ITGB8 – Integrin beta, Macaca fascicularis [A0A7N9CRY8]

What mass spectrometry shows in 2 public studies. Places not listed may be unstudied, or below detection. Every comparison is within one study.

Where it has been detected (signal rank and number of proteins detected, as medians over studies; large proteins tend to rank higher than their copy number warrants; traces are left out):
• cerebral cortex [rank 2300 of 5300 (1 study)]
• spinal cord [rank 2400 of 5200 (1 study)]

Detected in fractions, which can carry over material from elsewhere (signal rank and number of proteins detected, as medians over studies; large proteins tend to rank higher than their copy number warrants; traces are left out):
• cerebral cortex, synaptosomes [rank 2300 of 7900 (1 study)]